Title: PYCR2 (Pyrroline-5-carboxylate reductase 2), Bos taurus

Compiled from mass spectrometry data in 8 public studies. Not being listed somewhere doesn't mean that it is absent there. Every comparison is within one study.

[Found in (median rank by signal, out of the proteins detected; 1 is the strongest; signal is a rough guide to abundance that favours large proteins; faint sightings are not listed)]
• anterior pituitary	rank 1200 of 3800 (1 study)
• MDBK cells (Bos taurus with Caprine alphaherpesvirus 1)	rank 1200 of 3100 (1 study)
• MDBK cells	rank 1200 of 3100 (1 study)
• blastocyst	rank 1200 of 2000 (1 study)
• arcuate nucleus	rank 2000 of 4300 (1 study)
• testis	rank 2500 of 4400 (1 study)
• granulosa cells	rank 2800 of 4100 (1 study)
• myoblasts	rank 3300 of 4800 (1 study)

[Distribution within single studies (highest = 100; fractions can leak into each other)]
• ovarian cortex decellularized extracellular matrix 100, endometrium decellularized extracellular matrix 91, ovarian medulla decellularized extracellular matrix 48, oviduct decellularized extracellular matrix 32

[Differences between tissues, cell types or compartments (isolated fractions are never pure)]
• Bos taurus decellularized extracellular matrix; endometrium vs oviduct: 2.8x higher (n=10)
• Bos taurus decellularized extracellular matrix; ovarian cortex vs ovarian medulla: 1.8x higher (n=10)